== PE O-18:1_22:4 ==

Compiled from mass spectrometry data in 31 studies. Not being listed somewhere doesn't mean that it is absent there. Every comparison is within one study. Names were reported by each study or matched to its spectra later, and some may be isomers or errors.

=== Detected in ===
blood plasma (Homo sapiens)	2 studies
MIA PaCa-2 cells (Homo sapiens)	2 studies
heart (Mus musculus)	2 studies
liver (Mus musculus)	2 studies
1771 cells (Canis lupus familiaris)	1 study
17CM98 cells (Canis lupus familiaris)	1 study
Abram cells (Canis lupus familiaris)	1 study
Bliley cells (Canis lupus familiaris)	1 study
C2 cells (Canis lupus familiaris)	1 study
CML10C2 cells (Canis lupus familiaris)	1 study
CML6M cells (Canis lupus familiaris)	1 study
CMT12 cells (Canis lupus familiaris)	1 study
CMT27 cells (Canis lupus familiaris)	1 study
CTAC cells (Canis lupus familiaris)	1 study
Cindy-HSA cells (Canis lupus familiaris)	1 study
D17 cells (Canis lupus familiaris)	1 study
DH82 cells (Canis lupus familiaris)	1 study
Den-HSA cells (Canis lupus familiaris)	1 study
Gracie cells (Canis lupus familiaris)	1 study
HMPOS cells (Canis lupus familiaris)	1 study
Jones cells (Canis lupus familiaris)	1 study
Kinsey cells (Canis lupus familiaris)	1 study
McKinley cells (Canis lupus familiaris)	1 study
Moresco cells (Canis lupus familiaris)	1 study
Nike cells (Canis lupus familiaris)	1 study
OS24 cells (Canis lupus familiaris)	1 study
OSA8 cells (Canis lupus familiaris)	1 study
PARKS cells (Canis lupus familiaris)	1 study
SB cells (Canis lupus familiaris)	1 study
STSA-1 cells (Canis lupus familiaris)	1 study
Tyler1 cells (Canis lupus familiaris)	1 study
Tyler2 cells (Canis lupus familiaris)	1 study
Yamane cells (Canis lupus familiaris)	1 study
skeletal muscle (Danio rerio)	1 study
K562 cells (Homo sapiens)	1 study
tongue (Homo sapiens)	1 study
breast milk (Homo sapiens)	1 study
A375 cells (Homo sapiens)	1 study
A549 cells (Homo sapiens)	1 study
A549 cells (Homo sapiens with Rickettsia parkeri)	1 study
HCT116 spheroids (Homo sapiens)	1 study
HT-29 spheroids (Homo sapiens)	1 study
subcutaneous adipocytes (Homo sapiens)	1 study
PANC-1 cells (Homo sapiens)	1 study
blood (Homo sapiens)	1 study
RCC4 cells (Homo sapiens)	1 study
dorsolateral prefrontal cortex (Homo sapiens)	1 study
adrenal gland (Mus musculus)	1 study
brain (Mus musculus)	1 study
ear skin (Mus musculus)	1 study
eye (Mus musculus)	1 study
kidney (Mus musculus)	1 study
skeletal muscle (Mus musculus)	1 study
retina (Mus musculus)	1 study
lung airways (Mus musculus)	1 study
lung (Mus musculus)	1 study
lung (Mus musculus with Mycobacterium tuberculosis)	1 study
blood plasma (Mus musculus)	1 study
CD8+ T cells (Mus musculus)	1 study
bone marrow-derived macrophages (Mus musculus)	1 study
blood serum (Rattus norvegicus)	1 study
blood plasma (Rattus norvegicus)	1 study
hippocampus (Rattus norvegicus)	1 study
gastrocnemius muscle (Rattus norvegicus)	1 study
heart (Rattus norvegicus)	1 study
kidney (Rattus norvegicus)	1 study
lung (Rattus norvegicus)	1 study
liver (Rattus norvegicus)	1 study
brown adipose tissue (Rattus norvegicus)	1 study
white adipose tissue (Rattus norvegicus)	1 study

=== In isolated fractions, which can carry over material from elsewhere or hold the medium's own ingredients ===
skeletal muscle, mitochondria (Mus musculus)	1 study

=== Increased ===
vemurafenib-resistant vs parental, in human A375 melanoma cells: 1.8× (n=4)
ranolazine vs no ranolazine, in vemurafenib-resistant cells, in human A375 melanoma cells: 2× (n=4)
outer layer of 3D spheroid vs 2D monolayer, in human HCT 116 colon carcinoma cells: 1.9× (n=4)

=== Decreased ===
Fads2 knockout vs wild type, in adrenal gland of 8-10 week old male C57BL/6J mice: 5.7× (n=3)
lauric acid-rich diet vs normal chow, both with vehicle, in plasma of female mice with experimental autoimmune encephalomyelitis: 2.3× (n=9)
LPS plus IFNγ vs untreated, in bone marrow-derived macrophages from mice: 1.5× (n=4)
Fads2 knockout vs wild type, in brain of 8-10 week old male C57BL/6J mice: 2.7× (n=3)
3 months after delivery vs at delivery, in breast milk of lactating women: 1.9× (n=44)
Fads2 knockout vs wild type, in ear skin of 8-10 week old male C57BL/6J mice: 2.5× (n=3)
Fads2 knockout vs wild type, in eye of 8-10 week old male C57BL/6J mice: 3× (n=3)
Fads2 knockout vs wild type, in kidney of 8-10 week old male C57BL/6J mice: 3.8× (n=3)
Fads2 knockout vs wild type, in skeletal muscle of 8-10 week old male C57BL/6J mice: 2.5× (n=3)